**Macaca fascicularis EGM_12028 (Cytochrome c oxidase subunit 4)**

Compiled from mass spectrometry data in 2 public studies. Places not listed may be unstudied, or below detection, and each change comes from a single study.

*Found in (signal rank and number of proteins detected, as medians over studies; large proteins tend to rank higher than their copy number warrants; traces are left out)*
cerebral cortex — #200 of 5300 (1 study)
spinal cord — #190 of 5200 (1 study)
liver — #1100 of 4300 (1 study)